Title: CELE_F37C4.6, Pyridine nucleotide-disulfide oxidoreductase domain-containing protein 2, Caenorhabditis elegans

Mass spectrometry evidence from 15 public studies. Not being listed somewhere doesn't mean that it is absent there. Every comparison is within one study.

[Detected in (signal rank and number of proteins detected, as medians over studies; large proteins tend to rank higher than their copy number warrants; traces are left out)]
* intestine  no. 740 of 2100 (1 study)
* dauer larva  no. 1300 of 3100 (1 study)
* whole organism  no. 2100 of 5100 (3 studies, 1900 to 2900)
* young adult  no. 2200 of 5200 (2 studies, 1900 to 2400)
* larva  no. 1800 of 3300 (1 study)
* whole animal  no. 2500 of 5500 (2 studies, 2200 to 2800)
* whole body  no. 2600 of 5100 (4 studies, 2300 to 3400)

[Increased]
* added Sip1 vs no added chaperone [insoluble fraction of lysate from non-synchronized hsp-17 deletion Caenorhabditis elegans heated at 37 °C]: 1.8× (n=4)
* daf-2(e1370) vs wild type, both at day 15 of adulthood [whole adult C. elegans worms]: 1.7× (n=4)

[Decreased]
* L3 larvae (exiting dauer) vs dauer larvae [whole daf-2(e1370) mutant Caenorhabditis elegans larvae]: 3.1× (n=3)
* added Sip1 vs no added chaperone [soluble fraction of lysate from non-synchronized hsp-17 deletion Caenorhabditis elegans heated at 37 °C]: 1.8× (n=4)
* 200 µg/mL silica nanoparticles vs water mock control [whole 4-day-old adult Caenorhabditis elegans EG1285 unc-47p::GFP GABAergic reporter worms]: 1.8× (n=6)

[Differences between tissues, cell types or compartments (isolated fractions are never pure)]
* gonad vs intestine, single-worm tissue [Caenorhabditis elegans]: quantified only in intestine, 1 worm (n=6)
* gonad vs intestine, tissue pooled from five worms [Caenorhabditis elegans]: quantified only in intestine, 5 worms (n=4)
* gonad vs intestine [Caenorhabditis elegans]: quantified only in intestine (n=3)